Title: Protein abundance in human THP-1 monocytic leukemia cells (1 to 249 of 6235)

THP-1 is a human monocytic leukemia cell line widely used as a model of blood monocytes, which harbour latent human cytomegalovirus in the body. These are the control cells from a study asking why monocytes resist productive infection while macrophages support it. Whole cells were lysed, digested with trypsin and analysed by label-free data-independent mass spectrometry.

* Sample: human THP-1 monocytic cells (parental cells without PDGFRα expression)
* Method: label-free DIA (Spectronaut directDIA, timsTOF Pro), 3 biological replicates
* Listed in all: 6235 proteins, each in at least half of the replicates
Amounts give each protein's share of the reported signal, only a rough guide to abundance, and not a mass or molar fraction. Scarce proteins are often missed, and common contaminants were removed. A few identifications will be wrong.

1. H4C1; 1.4%
2. CAP1; 1.1%
3. ENO1; 0.73%
4. HSPA8; 0.62%
5. GAPDH; 0.61%
6. LDHB; 0.59%
7. HSPD1; 0.57%
8. H1-5; 0.52%
9. PDIA3; 0.49%
10. HNRNPU; 0.46%
11. LDHA; 0.45%
12. HSPB1; 0.44%
13. PHGDH; 0.44%
14. VIM; 0.44%
15. PFN1; 0.43%
16. HSP90AB1; 0.43%
17. CORO1A; 0.42%
18. TRAP1; 0.42%
19. TUBB4B; 0.42%
20. HNRNPA2B1; 0.41%
21. EEF2; 0.41%
22. LGALS1; 0.4%
23. ATP5F1A; 0.4%
24. PKM; 0.4%
25. GLO1; 0.4%
26. NCL; 0.39%
27. RAN; 0.39%
28. MDH1; 0.37%
29. LMNA; 0.36%
30. HSP90AA1; 0.36%
31. HSP90B1; 0.36%
32. HSPE1; 0.35%
33. HNRNPK; 0.34%
34. CLIC1; 0.34%
35. NPM1; 0.34%
36. CFL1; 0.33%
37. CALR; 0.33%
38. RPS14; 0.32%
39. MDH2; 0.3%
40. PPIB; 0.29%
41. RPL8; 0.28%
42. RPL4; 0.28%
43. RPL29; 0.26%
44. RPS18; 0.26%
45. CAPG; 0.26%
46. RPL31; 0.26%
47. PTMA; 0.26%
48. P4HB; 0.25%
49. RPS25; 0.25%
50. RPL23; 0.25%
51. RPS3; 0.25%
52. HNRNPD; 0.25%
53. TPI1; 0.24%
54. TALDO1; 0.24%
55. HSPA5; 0.24%
56. RPS2; 0.24%
57. MSN; 0.23%
58. RPS6; 0.23%
59. RNH1; 0.23%
60. PDIA6; 0.22%
61. HSPA9; 0.22%
62. HNRNPC; 0.21%
63. RACK1; 0.21%
64. ATP5F1B; 0.21%
65. SUB1; 0.21%
66. RPL35; 0.21%
67. TUBB; 0.21%
68. EEF1G; 0.21%
69. SLC25A3; 0.21%
70. RPS13; 0.2%
71. RPS8; 0.2%
72. RPL13; 0.2%
73. RPL7A; 0.2%
74. TKT; 0.2%
75. RPL6; 0.2%
76. YBX1; 0.2%
77. RPL14; 0.2%
78. CCT4; 0.19%
79. RPL28; 0.19%
80. RPS7; 0.19%
81. PRDX3; 0.19%
82. ARHGDIB; 0.19%
83. RPS16; 0.18%
84. RPS4X; 0.18%
85. CCT8; 0.18%
86. LMNB1; 0.18%
87. RPS19; 0.18%
88. RPL27A; 0.18%
89. TUFM; 0.17%
90. RPS3A; 0.17%
91. STIP1; 0.17%
92. RPL11; 0.17%
93. RPS9; 0.17%
94. SERBP1; 0.17%
95. RPL22; 0.17%
96. FABP5; 0.16%
97. TPM3; 0.16%
98. STMN1; 0.16%
99. RPL10A; 0.16%
100. EEF1B2; 0.16%
101. RPL7; 0.16%
102. RPL19; 0.16%
103. ZMPSTE24; 0.15%
104. RPL23A; 0.15%
105. XRCC6; 0.15%
106. RPS11; 0.15%
107. ERP29; 0.15%
108. AHCY; 0.15%
109. H1-0; 0.15%
110. VDAC1; 0.15%
111. PCBP1; 0.15%
112. RPL18; 0.15%
113. CANX; 0.15%
114. PARP1; 0.14%
115. CCT3; 0.14%
116. PGK1; 0.14%
117. PA2G4; 0.14%
118. RPL27; 0.14%
119. VCP; 0.14%
120. HNRNPA3; 0.13%
121. PRDX2; 0.13%
122. CCT2; 0.13%
123. LCP1; 0.13%
124. RPS5; 0.13%
125. CCT6A; 0.13%
126. H1-3; 0.13%
127. CCT7; 0.13%
128. CES1; 0.13%
129. ANP32A; 0.13%
130. IDH2; 0.12%
131. RPS23; 0.12%
132. WDR1; 0.12%
133. MCM3; 0.12%
134. HMGA1; 0.12%
135. NASP; 0.12%
136. RPL12; 0.12%
137. SHMT2; 0.12%
138. PPT1; 0.12%
139. ARHGDIA; 0.12%
140. HMGB2; 0.12%
141. HNRNPM; 0.12%
142. EPRS1; 0.12%
143. YWHAZ; 0.12%
144. RPL3; 0.12%
145. SLC25A5; 0.12%
146. HNRNPL; 0.12%
147. RPL5; 0.12%
148. RPL17; 0.11%
149. RPS20; 0.11%
150. FASN; 0.11%
151. PTBP1; 0.11%
152. PCYT2; 0.11%
153. IMPDH2; 0.11%
154. DHX9; 0.11%
155. PGD; 0.11%
156. EZR; 0.11%
157. ANXA2; 0.11%
158. RPL34; 0.11%
159. RPL35A; 0.11%
160. KHSRP; 0.11%
161. TCP1; 0.11%
162. PEBP1; 0.1%
163. CAPZA1; 0.1%
164. ACTBL2; 0.1%
165. AARS1; 0.1%
166. ACTR2; 0.1%
167. RPL26; 0.1%
168. PARK7; 0.1%
169. MYH9; 0.1%
170. VDAC2; 0.099%
171. RPS15A; 0.099%
172. RPL13A; 0.096%
173. SRSF7; 0.096%
174. PRDX6; 0.095%
175. GPI; 0.095%
176. PCBP2; 0.095%
177. XRCC5; 0.094%
178. SYNCRIP; 0.094%
179. LRRC59; 0.094%
180. CDC37; 0.093%
181. RAB7A; 0.092%
182. PSMA1; 0.092%
183. TARS1; 0.091%
184. RPL15; 0.091%
185. PSMA4; 0.09%
186. RAC2; 0.09%
187. FSCN1; 0.09%
188. EEF1D; 0.089%
189. CCT5; 0.088%
190. ANXA6; 0.088%
191. HSPH1; 0.087%
192. NONO; 0.087%
193. ALYREF; 0.087%
194. SSB; 0.087%
195. PDIA4; 0.087%
196. RPL18A; 0.086%
197. YWHAB; 0.086%
198. ARPC4; 0.085%
199. PRKDC; 0.085%
200. HDGF; 0.085%
201. ECH1; 0.085%
202. LAMP2; 0.084%
203. RPL30; 0.084%
204. HADHB; 0.084%
205. COMT; 0.084%
206. VARS1; 0.083%
207. RPN2; 0.083%
208. TRIM28; 0.083%
209. FAU; 0.082%
210. DUT; 0.082%
211. RPN1; 0.082%
212. GDI2; 0.081%
213. AHNAK; 0.081%
214. LAP3; 0.081%
215. ELAVL1; 0.08%
216. H3-7; 0.08%
217. APEX1; 0.08%
218. PSMB9; 0.079%
219. MTDH; 0.079%
220. ASS1; 0.079%
221. LMAN2; 0.078%
222. RPL32; 0.078%
223. ALDH2; 0.078%
224. PAICS; 0.078%
225. SRSF6; 0.078%
226. UBA1; 0.078%
227. MT-CO2; 0.077%
228. SFPQ; 0.077%
229. ANXA4; 0.077%
230. NME1; 0.077%
231. CS; 0.077%
232. RPS28; 0.076%
233. TAGLN2; 0.076%
234. ANP32B; 0.075%
235. NUDC; 0.074%
236. DDOST; 0.074%
237. ACAT1; 0.073%
238. RPS12; 0.073%
239. FEN1; 0.073%
240. SND1; 0.073%
241. RPL21; 0.073%
242. CTPS1; 0.072%
243. SRP14; 0.071%
244. RUVBL1; 0.071%
245. ERLIN2; 0.071%
246. SMAP2; 0.07%
247. RANBP1; 0.07%
248. PSAT1; 0.07%
249. PSMA7; 0.07%

Histones, glycolytic enzymes such as enolase, GAPDH and lactate dehydrogenase, chaperones of the HSP70 and HSP90 families, and ribosomal proteins dominate, as expected for a fast-growing cultured cell line. Myeloid proteins such as coronin-1A and macrophage-capping protein also rank highly, consistent with the line's monocytic origin.